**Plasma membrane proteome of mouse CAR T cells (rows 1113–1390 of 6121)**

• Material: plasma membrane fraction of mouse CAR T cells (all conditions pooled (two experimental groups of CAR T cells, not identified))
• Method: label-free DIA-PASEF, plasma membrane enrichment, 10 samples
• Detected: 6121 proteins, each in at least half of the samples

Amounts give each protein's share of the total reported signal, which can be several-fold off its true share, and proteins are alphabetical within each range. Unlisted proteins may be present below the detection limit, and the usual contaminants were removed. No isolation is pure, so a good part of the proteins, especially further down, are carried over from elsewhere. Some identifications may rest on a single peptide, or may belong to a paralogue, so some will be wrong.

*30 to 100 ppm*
• Abce1 – ATP-binding cassette sub-family E member 1 [P61222]: usual location: cytoplasm and mitochondrion
• Abcf1 – ATP-binding cassette sub-family F member 1 [Q6P542]: usual location: cytoplasm and nucleus
• Abcf2 – ATP-binding cassette sub-family F member 2 [Q99LE6]
• Acp6 – Lysophosphatidic acid phosphatase type 6 [Q8BP40]: usual location: mitochondrion
• Acsf2 – Medium-chain acyl-CoA ligase ACSF2, mitochondrial [Q8VCW8]: usual location: mitochondrion
• Adcy3 – Adenylate cyclase type 3 [Q8VHH7]: usual location: cell membrane and cell projection
• Adgrg5 – Adhesion G-protein coupled receptor G5 [Q3V3Z3]: usual location: cell membrane
• Afg3l2 – Mitochondrial inner membrane m-AAA protease component AFG3L2 [Q8JZQ2]: usual location: mitochondrion
• Ankrd44 – Serine/threonine-protein phosphatase 6 regulatory ankyrin repeat subunit B [B2RXR6]
• Anxa7 – Annexin A7 [Q07076]
• Ap2a2 – AP-2 complex subunit alpha-2 [P17427]: usual location: cell membrane and membrane
• Ap2s1 – AP-2 complex subunit sigma [P62743]: usual location: cell membrane and membrane
• Ap3b1 – AP-3 complex subunit beta-1 [Q9Z1T1]: usual location: cytoplasmic vesicle and clathrin-coated vesicle membrane
• Apobec3 – DNA dC->dU-editing enzyme APOBEC-3 [Q99J72]: usual location: cytoplasm
• Arcn1 – Coatomer subunit delta [Q5XJY5]: usual location: cytoplasm and Golgi
• Arg1 – Arginase-1 [Q61176]: usual location: cytoplasm and cytoplasmic granule
• Arhgap25 – Rho GTPase-activating protein 25 [Q8BYW1]
• Arhgdia – Rho GDP-dissociation inhibitor 1 [Q99PT1]: usual location: cytoplasm
• Arhgdib – Rho GDP-dissociation inhibitor 2 [Q61599]: usual location: cytoplasm and cytosol
• Arhgef6 – Rho guanine nucleotide exchange factor 6 [Q8K4I3]: usual location: cell projection and lamellipodium
• Arih1 – E3 ubiquitin-protein ligase ARIH1 [Q9Z1K5]: usual location: cytoplasm and nucleus
• Arl8b – ADP-ribosylation factor-like protein 8B [Q9CQW2]: usual location: late endosome membrane and lysosome
• Armc10 – Armadillo repeat-containing protein 10 [Q9D0L7]: usual location: endoplasmic reticulum and mitochondrion
• Arpc5l – Actin-related protein 2/3 complex subunit 5-like protein [Q9D898]: usual location: cytoplasm and cytoskeleton
• Arrb2 – Beta-arrestin-2 [Q91YI4]: usual location: cytoplasm and nucleus
• Atic – Bifunctional purine biosynthesis protein ATIC [Q9CWJ9]: usual location: cytoplasm and cytosol
• Atp1b1 – Sodium/potassium-transporting ATPase subunit beta-1 [P14094]: usual location: cell membrane and apical cell membrane
• Aup1 – Lipid droplet-regulating VLDL assembly factor AUP1 [P70295]: usual location: endoplasmic reticulum and lipid droplet
• Birc6 – Dual E2 ubiquitin-conjugating enzyme/E3 ubiquitin-protein ligase BIRC6 [O88738]: usual location: Golgi and endosome
• Bri3bp – BRI3-binding protein [Q8BXV2]: usual location: mitochondrion
• Bst1 – ADP-ribosyl cyclase/cyclic ADP-ribose hydrolase 2 [Q64277]: usual location: cell membrane
• Bub3 – Mitotic checkpoint protein BUB3 [Q9WVA3]: usual location: nucleus and chromosome
• Ca12 – Carbonic anhydrase 12 [Q8CI85]: usual location: membrane and cell membrane
• Cacybp – Calcyclin-binding protein [Q9CXW3]: usual location: nucleus and cytoplasm
• Casp3 – Caspase-3 [P70677]: usual location: cytoplasm
• Cblb – E3 ubiquitin-protein ligase CBL-B [Q3TTA7]: usual location: cytoplasm
• Cct5 – T-complex protein 1 subunit epsilon [P80316]: usual location: cytoplasm and cytoskeleton
• Cd53 – Leukocyte surface antigen CD53 [Q61451]: usual location: cell membrane and cell junction
• Cd86 – T-lymphocyte activation antigen CD86 [P42082]: usual location: cell membrane
• Cdc37 – Hsp90 co-chaperone Cdc37 [Q61081]: usual location: cytoplasm
• Cdh1 – Cadherin-1 [P09803]: usual location: cell junction and adherens junction
• Cds2 – Phosphatidate cytidylyltransferase 2 [Q99L43]: usual location: endoplasmic reticulum
• Cep250 – Centrosome-associated protein CEP250 [Q60952]: usual location: cytoplasm and perinuclear region
• Clec12a – C-type lectin domain family 12 member A [Q504P2]: usual location: cell membrane
• Cmpk1 – UMP-CMP kinase [Q9DBP5]: usual location: nucleus and cytoplasm
• Cnp – 2',3'-cyclic-nucleotide 3'-phosphodiesterase [P16330]: usual location: membrane and melanosome
• Copa – Coatomer subunit alpha [Q8CIE6]: usual location: cytoplasm and Golgi
• Copb2 – Coatomer subunit beta' [O55029]: usual location: cytoplasm and cytosol
• Copg2 – Coatomer subunit gamma-2 [Q9QXK3]: usual location: cytoplasm and cytosol
• Coro1b – Coronin-1B [Q9WUM3]: usual location: cytoplasm and cytoskeleton
• Crip1 – Cysteine-rich protein 1 [P63254]
• Csde1 – Cold shock domain-containing protein E1 [Q91W50]: usual location: cytoplasm and stress granule
• Ctla2a – Protein CTLA-2-alpha [P12399]: usual location: secreted
• Ctla4 – Cytotoxic T-lymphocyte protein 4 [P09793]: usual location: cell membrane
• Cul2 – Cullin-2 [Q9D4H8]: usual location: nucleus
• Cyfip1 – Cytoplasmic FMR1-interacting protein 1 [Q7TMB8]: usual location: cytoplasm and perinuclear region
• Dad1 – Dolichyl-diphosphooligosaccharide--protein glycosyltransferase subunit DAD1 [P61804]: usual location: endoplasmic reticulum
• Dcaf1 – DDB1- and CUL4-associated factor 1 [Q80TR8]: usual location: cytoplasm and nucleus
• Ddb1 – DNA damage-binding protein 1 [Q3U1J4]: usual location: cytoplasm and nucleus
• Ddx1 – ATP-dependent RNA helicase DDX1 [Q91VR5]: usual location: nucleus and cytoplasm
• Def6 – Differentially expressed in FDCP 6 [Q8C2K1]: usual location: cytoplasm and cell membrane
• Dhodh – Dihydroorotate dehydrogenase (quinone), mitochondrial [O35435]: usual location: mitochondrion
• Dhrs1 – Dehydrogenase/reductase SDR family member 1 [Q99L04]: usual location: endoplasmic reticulum
• Dnajc10 – DnaJ homolog subfamily C member 10 [Q9DC23]: usual location: endoplasmic reticulum
• Dnajc2 – DnaJ homolog subfamily C member 2 [P54103]: usual location: nucleus and cytoplasm
• Dok2 – Docking protein 2 [O70469]
• Dynll1 – Dynein light chain 1, cytoplasmic [P63168]: usual location: cytoplasm and cytoskeleton
• Ebp – 3-beta-hydroxysteroid-Delta(8),Delta(7)-isomerase [P70245]: usual location: endoplasmic reticulum and nucleus
• Eif3b – Eukaryotic translation initiation factor 3 subunit B [Q8JZQ9]: usual location: cytoplasm and stress granule
• Emd – Emerin [O08579]: usual location: nucleus
• Enpp1 – Ectonucleotide pyrophosphatase/phosphodiesterase family member 1 [P06802]: usual location: cell membrane and basolateral cell membrane
• Epcam – Epithelial cell adhesion molecule [Q99JW5]: usual location: lateral cell membrane and cell junction
• Ergic3 – Endoplasmic reticulum-Golgi intermediate compartment protein 3 [Q9CQE7]: usual location: endoplasmic reticulum and Golgi
• Erh – Enhancer of rudimentary homolog [P84089]: usual location: nucleus
• Ero1b – ERO1-like protein beta [Q8R2E9]: usual location: endoplasmic reticulum
• Fam177a1 – Protein FAM177A1 [Q8BR63]
• Fam234a – Protein FAM234A [Q8C0Z1]: usual location: membrane
• Fdxr – NADPH:adrenodoxin oxidoreductase, mitochondrial [Q61578]: usual location: mitochondrion
• Flot1 – Flotillin-1 [O08917]: usual location: cell membrane and endosome
• Fubp1 – Far upstream element-binding protein 1 [Q91WJ8]: usual location: nucleus
• Fxr1 – RNA-binding protein FXR1 [Q61584]: usual location: cytoplasm and cytoplasmic ribonucleoprotein granule
• Gdi2 – Rab GDP dissociation inhibitor beta [Q61598]: usual location: cytoplasm and membrane
• Gfm2 – Ribosome-releasing factor 2, mitochondrial [Q8R2Q4]: usual location: mitochondrion
• Gimap1 – GTPase IMAP family member 1 [P70224]: usual location: endoplasmic reticulum and Golgi
• Golga7 – Golgin subfamily A member 7 [Q91W53]: usual location: Golgi
• Grap2 – GRB2-related adaptor protein 2 [O89100]: usual location: nucleus and cytoplasm
• Gsta1 – Glutathione S-transferase A1 [P13745]
• Gusb – Beta-glucuronidase [P12265]: usual location: lysosome and endoplasmic reticulum
• H2-Q8 – H-2 class I histocompatibility antigen, Q8 alpha chain [P14430]: usual location: membrane
• Hars1 – Histidine--tRNA ligase, cytoplasmic [Q61035]: usual location: cytoplasm
• Hdhd5 – Haloacid dehalogenase-like hydrolase domain-containing 5 [Q91WM2]
• Hdlbp – Vigilin [Q8VDJ3]: usual location: cytoplasm and nucleus
• Hells – Lymphocyte-specific helicase [Q60848]: usual location: nucleus
• Hfm1 – Probable ATP-dependent DNA helicase HFM1 [D3Z4R1]
• Hgs – Hepatocyte growth factor-regulated tyrosine kinase substrate [Q99LI8]: usual location: cytoplasm and early endosome membrane
• Hnrnpll – Heterogeneous nuclear ribonucleoprotein L-like [Q921F4]
• Hnrnpul2 – Heterogeneous nuclear ribonucleoprotein U-like protein 2 [Q00PI9]: usual location: nucleus
• Hprt1 – Hypoxanthine-guanine phosphoribosyltransferase [P00493]: usual location: cytoplasm
• Hspa13 – Heat shock 70 kDa protein 13 [Q8BM72]: usual location: microsome and endoplasmic reticulum
• Htra2 – Serine protease HTRA2, mitochondrial [Q9JIY5]: usual location: mitochondrion
• Idi1 – Isopentenyl-diphosphate Delta-isomerase 1 [P58044]: usual location: peroxisome
• Iigp1 – Interferon-inducible GTPase 1 [Q9QZ85]: usual location: cytoplasm and nucleus
• Il15ra – Interleukin-15 receptor subunit alpha [Q60819]: usual location: membrane and nucleus
• Il21r – Interleukin-21 receptor [Q9JHX3]: usual location: membrane
• Immt – MICOS complex subunit Mic60 [Q8CAQ8]: usual location: mitochondrion
• Inpp5d – Phosphatidylinositol 3,4,5-trisphosphate 5-phosphatase 1 [Q9ES52]: usual location: cytoplasm and cell membrane
• Ipo4 – Importin-4 [Q8VI75]: usual location: cytoplasm and nucleus
• Ipo9 – Importin-9 [Q91YE6]: usual location: cytoplasm and nucleus
• Itga1 – Integrin alpha-1 [Q3V3R4]: usual location: membrane
• Itgae – Integrin alpha-E [Q60677]: usual location: membrane
• Itk – Tyrosine-protein kinase ITK/TSK [Q03526]: usual location: cytoplasm and nucleus
• Ivd – Isovaleryl-CoA dehydrogenase, mitochondrial [Q9JHI5]: usual location: mitochondrion
• Jak1 – Tyrosine-protein kinase JAK1 [P52332]: usual location: endomembrane system
• Kntc1 – Kinetochore-associated protein 1 [Q8C3Y4]: usual location: cytoplasm and nucleus
• Kyat3 – Kynurenine--oxoglutarate transaminase 3 [Q71RI9]
• Lair1 – Leukocyte-associated immunoglobulin-like receptor 1 [Q8BG84]: usual location: cell membrane
• Lcp2 – Lymphocyte cytosolic protein 2 [Q60787]: usual location: cytoplasm
• Letm1 – Mitochondrial proton/calcium exchanger protein [Q9Z2I0]: usual location: mitochondrion
• Litaf – Lipopolysaccharide-induced tumor necrosis factor-alpha factor homolog [Q9JLJ0]: usual location: cytoplasm and nucleus
• Lmnb2 – Lamin-B2 [P21619]: usual location: nucleus
• Lnpk – Endoplasmic reticulum junction formation protein lunapark [Q7TQ95]: usual location: endoplasmic reticulum
• Lpcat3 – Lysophospholipid acyltransferase 5 [Q91V01]: usual location: endoplasmic reticulum
• Lrp6 – Low-density lipoprotein receptor-related protein 6 [O88572]: usual location: cell membrane and endoplasmic reticulum
• Man2b1 – Lysosomal alpha-mannosidase [O09159]: usual location: lysosome
• Map2k1 – Dual specificity mitogen-activated protein kinase kinase 1 [P31938]: usual location: cytoplasm and cytoskeleton
• Map2k3 – Dual specificity mitogen-activated protein kinase kinase 3 [O09110]
• Mbnl1 – Muscleblind-like protein 1 [Q9JKP5]: usual location: nucleus and cytoplasm
• Mical1 – [F-actin]-monooxygenase MICAL1 [Q8VDP3]: usual location: cytoplasm and cytoskeleton
• Minpp1 – Multiple inositol polyphosphate phosphatase 1 [Q9Z2L6]: usual location: endoplasmic reticulum and secreted
• Mipep – Mitochondrial intermediate peptidase [A6H611]: usual location: mitochondrion
• Mob1b/Mob1a – MOB kinase activator 1B [Q8BPB0]: usual location: cytoplasm and nucleus
• Mocs3 – Adenylyltransferase and sulfurtransferase MOCS3 [A2BDX3]: usual location: cytoplasm and cytosol
• Mogs – Mannosyl-oligosaccharide glucosidase [Q80UM7]: usual location: endoplasmic reticulum
• Mrpl39 – Large ribosomal subunit protein mL39 [Q9JKF7]: usual location: mitochondrion
• Mrps27 – Small ribosomal subunit protein mS27 [Q8BK72]: usual location: cytoplasm and mitochondrion
• Mrps31 – Small ribosomal subunit protein mS31 [Q61733]: usual location: mitochondrion
• Mrps35 – Small ribosomal subunit protein mS35 [Q8BJZ4]: usual location: mitochondrion
• Mybbp1a – Myb-binding protein 1A [Q7TPV4]: usual location: nucleus and nucleolus
• Myo5a – Unconventional myosin-Va [Q99104]
• Naa15 – N-alpha-acetyltransferase 15, NatA auxiliary subunit [Q80UM3]: usual location: cytoplasm and nucleus
• Nagpa – N-acetylglucosamine-1-phosphodiester alpha-N-acetylglucosaminidase [Q8BJ48]: usual location: Golgi
• Napa – Alpha-soluble NSF attachment protein [Q9DB05]: usual location: cell membrane
• Ncapd2 – Condensin complex subunit 1 [Q8K2Z4]: usual location: nucleus and cytoplasm
• Ncbp1 – Nuclear cap-binding protein subunit 1 [Q3UYV9]: usual location: nucleus and cytoplasm
• Ndfip1 – NEDD4 family-interacting protein 1 [Q8R0W6]: usual location: endosome membrane and Golgi
• Ndufb10 – NADH dehydrogenase [ubiquinone] 1 beta subcomplex subunit 10 [Q9DCS9]: usual location: mitochondrion
• Ndufs1 – NADH-ubiquinone oxidoreductase 75 kDa subunit, mitochondrial [Q91VD9]: usual location: mitochondrion
• Ndufv1 – NADH dehydrogenase [ubiquinone] flavoprotein 1, mitochondrial [Q91YT0]: usual location: mitochondrion
• Nedd4l – E3 ubiquitin-protein ligase NEDD4-like [Q8CFI0]: usual location: cytoplasm and Golgi
• Nfkb1 – Nuclear factor NF-kappa-B p105 subunit [P25799]: usual location: cytoplasm and nucleus
• Nherf1 – Na(+)/H(+) exchange regulatory cofactor NHE-RF1 [P70441]: usual location: cytoplasm and apical cell membrane
• Nrdc – Nardilysin [Q8BHG1]: usual location: mitochondrion and cell projection
• Nudc – Nuclear migration protein nudC [O35685]: usual location: cytoplasm and cytoskeleton
• Nup133 – Nuclear pore complex protein Nup133 [Q8R0G9]: usual location: nucleus and nuclear pore complex
• Nup188 – Nucleoporin NUP188 [Q6ZQH8]: usual location: nucleus and nuclear pore complex
• Nup210 – Nuclear pore membrane glycoprotein 210 [Q9QY81]: usual location: nucleus and nuclear pore complex
• Nup50 – Nuclear pore complex protein Nup50 [Q9JIH2]: usual location: nucleus and nuclear pore complex
• Nup98 – Nuclear pore complex protein Nup98-Nup96 [Q6PFD9]: usual location: nucleus and nuclear pore complex
• Odr4 – Protein odr-4 homolog [Q4PJX1]: usual location: membrane
• Os9 – Protein OS-9 [Q8K2C7]: usual location: endoplasmic reticulum
• P10404 – MLV-related proviral Env polyprotein: usual location: virion membrane and cell membrane
• Pag1 – Phosphoprotein associated with glycosphingolipid-enriched microdomains 1 [Q3U1F9]: usual location: cell membrane
• Pak2 – Serine/threonine-protein kinase PAK 2 [Q8CIN4]: usual location: cytoplasm and nucleus
• Panx1 – Pannexin-1 [Q9JIP4]: usual location: cell membrane and endoplasmic reticulum
• Pdcd10 – Programmed cell death protein 10 [Q8VE70]: usual location: cytoplasm and Golgi
• Pdk1 – [Pyruvate dehydrogenase (acetyl-transferring)] kinase isozyme 1, mitochondrial [Q8BFP9]: usual location: mitochondrion
• Plin2 – Perilipin-2 [P43883]: usual location: membrane and lipid droplet
• Plod3 – Multifunctional procollagen lysine hydroxylase and glycosyltransferase LH3 [Q9R0E1]: usual location: rough endoplasmic reticulum and endoplasmic reticulum
• Plscr1 – Phospholipid scramblase 1 [Q9JJ00]: usual location: cell membrane and nucleus
• Pnpt1 – Polyribonucleotide nucleotidyltransferase 1, mitochondrial [Q8K1R3]: usual location: cytoplasm and mitochondrion
• Pofut1 – GDP-fucose protein O-fucosyltransferase 1 [Q91ZW2]: usual location: endoplasmic reticulum
• Pofut2 – GDP-fucose protein O-fucosyltransferase 2 [Q8VHI3]: usual location: endoplasmic reticulum and Golgi
• Pon2 – Serum paraoxonase/arylesterase 2 [Q62086]: usual location: membrane
• Ppie – Peptidyl-prolyl cis-trans isomerase E [Q9QZH3]: usual location: nucleus
• Ppp1r18 – Phostensin [Q8BQ30]: usual location: cytoplasm and cytoskeleton
• Ppp2r2a – Serine/threonine-protein phosphatase 2A 55 kDa regulatory subunit B alpha isoform [Q6P1F6]
• Prkcq – Protein kinase C theta type [Q02111]: usual location: cytoplasm and cell membrane
• Prnp – Major prion protein [P04925]: usual location: cell membrane and Golgi
• Prrc2c – Protein PRRC2C [Q3TLH4]: usual location: cytoplasm and stress granule
• Psat1 – Phosphoserine aminotransferase [Q99K85]
• Psma4 – Proteasome subunit alpha type-4 [Q9R1P0]: usual location: cytoplasm and nucleus
• Psmb1 – Proteasome subunit beta type-1 [O09061]: usual location: cytoplasm and nucleus
• Psmb10 – Proteasome subunit beta type-10 [O35955]: usual location: cytoplasm and nucleus
• Psmb8 – Proteasome subunit beta type-8 [P28063]: usual location: cytoplasm and nucleus
• Psmc2 – 26S proteasome regulatory subunit 7 [P46471]: usual location: cytoplasm
• Psmc5 – 26S proteasome regulatory subunit 8 [P62196]: usual location: cytoplasm and nucleus
• Ptbp3 – Polypyrimidine tract-binding protein 3 [Q8BHD7]
• Ptcd3 – Small ribosomal subunit protein mS39 [Q14C51]: usual location: mitochondrion
• Q6PIU9 – Uncharacterized protein FLJ45252 homolog
• Qars1 – Glutamine--tRNA ligase [Q8BML9]: usual location: cytoplasm and cytosol
• QNG1 – Queuosine 5'-phosphate N-glycosylase/hydrolase [G3X8U3]
• Rab4b – Ras-related protein Rab-4B [Q91ZR1]: usual location: cell membrane and early endosome membrane
• Rala – Ras-related protein Ral-A [P63321]: usual location: cell membrane and cleavage furrow
• Ranbp1 – Ran-specific GTPase-activating protein [P34022]
• Ranbp2 – E3 SUMO-protein ligase RanBP2 [Q9ERU9]: usual location: nucleus and nuclear pore complex
• Rap2c – Ras-related protein Rap-2c [Q8BU31]: usual location: cytoplasm and recycling endosome membrane
• Rbm3 – RNA-binding protein 3 [O89086]: usual location: nucleus and cytoplasm
• Rdh11 – Retinol dehydrogenase 11 [Q9QYF1]: usual location: endoplasmic reticulum
• REFSEQ:XP_001252647
• Relt – Tumor necrosis factor receptor superfamily member 19L [Q8BX43]: usual location: cell membrane and cytoplasm
• Rftn1 – Raftlin [Q6A0D4]: usual location: cell membrane and cytoplasm
• Rgs19 – Regulator of G-protein signaling 19 [Q9CX84]: usual location: membrane
• Rhbdf2 – Inactive rhomboid protein 2 [Q80WQ6]: usual location: endoplasmic reticulum
• Riox2 – Ribosomal oxygenase 2 [Q8CD15]: usual location: nucleus and nucleolus
• Ripk3 – Receptor-interacting serine/threonine-protein kinase 3 [Q9QZL0]: usual location: cytoplasm and cytosol
• Rnf213 – E3 ubiquitin-protein ligase RNF213 [E9Q555]: usual location: cytoplasm and cytosol
• Rpl15 – Large ribosomal subunit protein eL15 [Q9CZM2]: usual location: cytoplasm
• Rpl18 – Large ribosomal subunit protein eL18 [P35980]: usual location: cytoplasm and cytosol
• Rpl19 – Large ribosomal subunit protein eL19 [P84099]: usual location: cytoplasm
• Rpl27 – Large ribosomal subunit protein eL27 [P61358]: usual location: cytoplasm and cytosol
• Rpl6 – Large ribosomal subunit protein eL6 [P47911]: usual location: cytoplasm and cytosol
• Rpl7a – Large ribosomal subunit protein eL8 [P12970]: usual location: cytoplasm
• Rps21 – Small ribosomal subunit protein eS21 [Q9CQR2]: usual location: cytoplasm and cytosol
• Rps6ka3 – Ribosomal protein S6 kinase alpha-3 [P18654]: usual location: nucleus and cytoplasm
• Scamp3 – Secretory carrier-associated membrane protein 3 [O35609]: usual location: membrane
• Sdf2l1 – Stromal cell-derived factor 2-like protein 1 [Q9ESP1]: usual location: endoplasmic reticulum
• Sdr39u1 – Epimerase family protein SDR39U1 [Q5M8N4]
• Selenot – Thioredoxin reductase-like selenoprotein T [P62342]: usual location: endoplasmic reticulum
• Septin9 – Septin-9 [Q80UG5]: usual location: cytoplasm and cytoskeleton
• Sf3b1 – Splicing factor 3B subunit 1 [Q99NB9]: usual location: nucleus
• Sfpq – Splicing factor, proline- and glutamine-rich [Q8VIJ6]: usual location: nucleus and cytoplasm
• Sidt1 – SID1 transmembrane family member 1 [Q6AXF6]: usual location: membrane
• Slc12a6 – Solute carrier family 12 member 6 [Q924N4]: usual location: cell membrane and basolateral cell membrane
• Slc25a11 – Mitochondrial 2-oxoglutarate/malate carrier protein [Q9CR62]: usual location: mitochondrion
• Slc30a7 – Zinc transporter 7 [Q9JKN1]: usual location: Golgi and cytoplasmic vesicle
• Slc43a3 – Equilibrative nucleobase transporter 1 [A2AVZ9]: usual location: basolateral cell membrane
• Slc4a8 – Electroneutral sodium bicarbonate exchanger 1 [Q8JZR6]: usual location: cell membrane and apical cell membrane
• Snrnp200 – U5 small nuclear ribonucleoprotein 200 kDa helicase [Q6P4T2]: usual location: nucleus
• Snrpd3 – Small nuclear ribonucleoprotein Sm D3 [P62320]: usual location: cytoplasm and cytosol
• Sorl1 – Sortilin-related receptor [O88307]: usual location: Golgi and endosome membrane
• Sptan1 – Spectrin alpha chain, non-erythrocytic 1 [P16546]: usual location: cytoplasm and cytoskeleton
• Sri – Sorcin [Q6P069]: usual location: cytoplasm and sarcoplasmic reticulum membrane
• Srm – Spermidine synthase [Q64674]
• Srpra – Signal recognition particle receptor subunit alpha [Q9DBG7]: usual location: endoplasmic reticulum
• Ssb – Lupus La protein homolog [P32067]: usual location: nucleus
• Ssr3 – Translocon-associated protein subunit gamma [Q9DCF9]: usual location: endoplasmic reticulum
• Ssrp1 – FACT complex subunit SSRP1 [Q08943]: usual location: nucleus and chromosome
• Stat3 – Signal transducer and activator of transcription 3 [P42227]: usual location: cytoplasm and nucleus
• Stxbp2 – Syntaxin-binding protein 2 [Q64324]
• Sumo2 – Small ubiquitin-related modifier 2 [P61957]: usual location: nucleus and pml body
• Surf1 – Surfeit locus protein 1 [P09925]: usual location: mitochondrion
• Svil – Supervillin [Q8K4L3]: usual location: cell membrane and cytoplasm
• Tapbpl – Tapasin-related protein [Q8VD31]: usual location: cell membrane and endoplasmic reticulum
• Tbc1d10c – Carabin [Q8C9V1]
• Tbc1d2b – TBC1 domain family member 2B [Q3U0J8]: usual location: early endosome
• Tigar – Fructose-2,6-bisphosphatase TIGAR [Q8BZA9]: usual location: cytoplasm and nucleus
• Tm9sf4 – Transmembrane 9 superfamily member 4 [Q8BH24]: usual location: membrane and Golgi
• Tmc6 – Transmembrane channel-like protein 6 [Q7TN60]: usual location: endoplasmic reticulum
• Tmem109 – Voltage-gated monoatomic cation channel TMEM109 [Q3UBX0]: usual location: nucleus and endoplasmic reticulum
• Tmem43 – Transmembrane protein 43 [Q9DBS1]: usual location: endoplasmic reticulum and nucleus
• Tnfrsf14 – Tumor necrosis factor receptor superfamily member 14 [Q80WM9]: usual location: cell membrane
• Tnfrsf26 – Tumor necrosis factor receptor superfamily member 26 [P83626]: usual location: membrane
• Tomm22 – Mitochondrial import receptor subunit TOM22 homolog [Q9CPQ3]: usual location: mitochondrion
• Tor1a – Torsin-1A [Q9ER39]: usual location: endoplasmic reticulum and nucleus
• Traf1 – TNF receptor-associated factor 1 [P39428]: usual location: cytoplasm
• Tsfm – Elongation factor Ts, mitochondrial [Q9CZR8]: usual location: mitochondrion
• Ttc27 – Tetratricopeptide repeat protein 27 [Q8CD92]
• Txnl1 – Thioredoxin-like protein 1 [Q8CDN6]: usual location: cytoplasm and nucleus
• U2af2 – Splicing factor U2AF 65 kDa subunit [P26369]: usual location: nucleus
• Ube2j1 – Ubiquitin-conjugating enzyme E2 J1 [Q9JJZ4]: usual location: endoplasmic reticulum
• Ube3c – Ubiquitin-protein ligase E3C [Q80U95]
• Ubl5 – Ubiquitin-like protein 5 [Q9EPV8]: usual location: cytoplasm and nucleus
• Ubqln1 – Ubiquilin-1 [Q8R317]: usual location: nucleus and cytoplasm
• Ufl1 – E3 UFM1-protein ligase 1 [Q8CCJ3]: usual location: endoplasmic reticulum and cytoplasm
• Unc45a – Protein unc-45 homolog A [Q99KD5]: usual location: cytoplasm and perinuclear region
• Uqcr10 – Cytochrome b-c1 complex subunit 9 [Q8R1I1]: usual location: mitochondrion
• Uqcrb – Cytochrome b-c1 complex subunit 7 [Q9D855]: usual location: mitochondrion
• Usp4 – Ubiquitin carboxyl-terminal hydrolase 4 [P35123]: usual location: cytoplasm and nucleus
• Usp5 – Ubiquitin carboxyl-terminal hydrolase 5 [P56399]: usual location: cytoplasm and stress granule
• Usp7 – Ubiquitin carboxyl-terminal hydrolase 7 [Q6A4J8]: usual location: nucleus and cytoplasm
• Vamp8 – Vesicle-associated membrane protein 8 [O70404]: usual location: lysosome and late endosome membrane
• Vps4b – Vacuolar protein sorting-associated protein 4B [P46467]: usual location: late endosome membrane
• Vsir – V-type immunoglobulin domain-containing suppressor of T-cell activation [Q9D659]: usual location: cell membrane
• Vwa8 – von Willebrand factor A domain-containing protein 8 [Q8CC88]: usual location: mitochondrion
• Was – Actin nucleation-promoting factor WAS [P70315]: usual location: cytoplasm and cytoskeleton
• Xpo4 – Exportin-4 [Q9ESJ0]: usual location: cytoplasm and nucleus
• Xrcc5 – X-ray repair cross-complementing protein 5 [P27641]: usual location: nucleus and nucleolus
• Zc3hav1 – Zinc finger CCCH-type antiviral protein 1 [Q3UPF5]: usual location: cytoplasm and nucleus